Homo sapiens EVC – EvC complex member EVC

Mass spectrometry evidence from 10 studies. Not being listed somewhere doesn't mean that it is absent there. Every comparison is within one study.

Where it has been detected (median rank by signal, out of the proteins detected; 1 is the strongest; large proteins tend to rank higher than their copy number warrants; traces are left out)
ventricular zone [no. 1100 of 2600 (1 study)]
cortical plate [no. 1200 of 2600 (1 study)]
mesenchymal stem cells [no. 4100 of 6800 (1 study)]

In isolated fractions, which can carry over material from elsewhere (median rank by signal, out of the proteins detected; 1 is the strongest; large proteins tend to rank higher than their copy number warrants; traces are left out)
N/TERT keratinocytes, cell surface [no. 840 of 2800 (1 study)]

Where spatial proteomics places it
endoplasmic reticulum (UniProt gives cell membrane and cytoplasm) [SGBS adipocytes]

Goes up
elesclomol with CuCl2 vs vehicle (DMSO) [human HT-1080 fibrosarcoma cells]: 1.3-fold (n=3)
10 µM TCBPA vs DMSO (8 days) [in vitro differentiated human SGBS adipocytes]: 1.8-fold (n=4)

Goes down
doxycycline-induced EWSR1-FLI1 knockdown vs untreated [human CHLA-10 Ewing sarcoma cells with doxycycline-inducible EWSR1-FLI1 shRNA]: 1.6-fold (n=3)
doxycycline-induced EWSR1-FLI1 knockdown vs untreated [human EW-22 Ewing sarcoma cells with doxycycline-inducible EWSR1-FLI1 shRNA]: 2.7-fold (n=3)
iPSC 201B7 vs parental dermal fibroblasts [human induced pluripotent stem cells 201B7 vs human dermal fibroblasts HDF1388 in culture]: quantified only in Fibroblasts (n=3)
large cell neuroendocrine carcinoma vs adenocarcinoma [early-stage non-small cell lung cancer tumours]: 1.4-fold (n=10)

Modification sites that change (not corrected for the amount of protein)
S135 phosphorylation (P57679): 10% serum (10 min) vs untreated [human cardiac myocytes (HCM) in culture]: 1.5-fold higher (n=4)
S138 phosphorylation (P57679): 10% serum (10 min) vs untreated [human cardiac myocytes (HCM) in culture]: 1.7-fold higher (n=4)